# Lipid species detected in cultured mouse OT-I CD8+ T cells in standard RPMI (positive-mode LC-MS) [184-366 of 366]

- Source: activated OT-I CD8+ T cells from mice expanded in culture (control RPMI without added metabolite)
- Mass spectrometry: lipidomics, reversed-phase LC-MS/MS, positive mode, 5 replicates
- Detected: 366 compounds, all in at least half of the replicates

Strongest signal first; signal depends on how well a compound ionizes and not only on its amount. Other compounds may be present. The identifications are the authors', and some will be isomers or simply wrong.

SM 38:1;O2; TG 16:0_18:0_19:1; TG 14:1_16:1_18:1; Hex2Cer 18:1;O2/24:0; PE 22:6_16:0; PE 16:0_16:1; SM 42:0;O2; LPC 22:6; DG 16:1_18:1; TG 16:0_22:5_22:6; DG 16:0_22:5; PE P-18:1_20:2 or PE O-18:2_20:2; PC O-18:3_22:5; TG 16:1_18:1_22:6; TG 16:1_17:1_18:1; CAR 18:1; PE P-18:1_20:1; SM 35:1;O2; SPH 19:1;O2; PE O-18:2_18:2; TG O-18:0_18:0_22:5; SM 36:2;O2; PE P-18:1_18:1; LPC O-16:0; MePC 32:4; PE 16:1_18:1.
TG 18:1_19:1_18:2; TG 16:0_17:1_22:5; PC O-40:2; TG 16:0_18:1_24:1; MePC 42:3; PE O-16:0_18:1; TG 14:0_16:1_16:1; SM 41:1;O2; DG 18:1_22:6; TG 18:1_18:1_22:1; PE O-18:0_20:2; TG 18:0_20:0_18:1; TG 14:0_14:0_16:1; SM 16:1;O2/24:2; MePC 40:3; PE 34:2; Hex2Cer 18:1;O2/22:0; Cer 18:3;O/24:1; PE O-18:1_20:3; SM 40:2;O2; PE P-18:0_22:4; PE O-18:0_22:4; TG 18:0_20:1_22:5; TG 14:0_14:0_22:5; TG 18:1_20:3_22:5; SM 43:4;O2.
PE 20:5_18:1; SPB 18:2;O2; TG O-16:0_14:0_16:0; PE P-17:0_20:4; PE O-36:2; TG 16:0_18:0_21:1; Cer 18:3;O/16:0; TG O-20:3_14:0_16:0; Cer 21:0;O2/18:0; DG 16:0_18:2; SM 36:3;O2; SM 38:4;O2; TG 14:0_16:0_20:4; DG 18:0_18:2; Cer 19:0;O/16:0; DG 18:0_22:5; HexCer 18:0;O2/24:1; LPC 20:4; Cer 19:0;O/18:0; SM 36:0;O2; TG 12:0_14:0_16:0; CAR 18:0; Cer 18:2;O/23:1; DG 30:0_20:4; TG 18:1_18:1_24:1; DG 18:0_20:3.
MePC 50:15; TG 16:0_18:0_20:0; CAR 16:1; Cer 18:2;O/24:2; PE O-38:1; SM 38:4;O3; PE O-17:1_20:3; LPC 22:5; PE 16:0_20:5; PE O-16:0_20:5; TG 16:0_18:1_15:2; LPE 18:0; Cer 19:2;O2/24:0; PE O-16:0_22:4; Cer 18:2;O/26:1; TG 20:0_14:1_26:1; PE P-16:0_16:1; Coenzyme Q8; TG 16:0_16:0_26:1; DG 14:0_16:0; TG 14:0_14:0_15:0; PE 16:1_20:4; PE 17:1_18:1; SM 40:0;O2; SM 38:2;O2; SM 35:4;O2.
Cer 18:0;O/24:0; DG 18:1_18:2; LPC 20:3; Cer 18:1;O2/19:2; SM 42:4;O2; SPB 20:0;O2; SM 43:2;O2; PE O-18:0_20:3; PE O-40:7; DG 18:1_22:1; SPB 18:1;O2; TG 14:0_16:1_22:6; Coenzyme Q10; Sphinganine 16:0; TG 18:1_19:1_22:5; SM 39:1;O2; MePC 40:1; SM 44:2;O2; Cer 18:0;O2/23:0; TG 16:0_18:1_23:1; PE 18:1_24:1; Cer 18:0;O/24:1; TG 16:1_16:1_22:6; SM 34:2;O3; Cer 18:0;O/22:0; PE O-16:0_20:3.
LPE 22:6; Sphinganine; HexCer 19:2;O2/24:1; DG 18:1_22:5; MePC 42:2; DG 16:0_20:3; TG 14:0_14:0_22:6; DG 18:1_20:2; SPH 17:0;O2; SM 34:1;O3; TG 16:0_24:1_22:5; LPE 18:1; SM 37:1;O2; TG 18:0_18:1_24:4; LPE 20:4; PE 20:4_24:0; TG 16:0_16:0_24:0; TG 12:0_12:0_16:0; Cer 17:0;O/16:0; Cer 18:0;O/20:0; Cer 18:0;O/18:0; PE 24:0_18:1; Cer 18:0;O/16:0; Cer 18:0;O2/26:0; LPE 22:5; SM 32:0;O2.
MePC 40:5; CE 22:6; SM 38:0;O2; DG 16:0_24:0; DG 17:0_18:1; TG 17:1_18:1_24:1; CAR 20:1; TG 18:0_24:0_18:1; DG 17:1_18:1; PE 14:0_20:4; HexCer 42:1;O3; HexCer 18:2;O2/24:1; Coenzyme Q6; Sphingosine 19:2; CAR 15:0; Coenzyme Q7; Cer 18:1;O2/18:0; SM 42:2;O3; SM 43:4;O3; SM 42:1;O3; TG 16:0_18:0_24:0; Cer 20:0;O2/10:1; SM 40:1;O3; SM 39:1;O3; Cer 17:1;O2/24:0; SM 41:1;O3.
Cer 20:1;O2/18:0.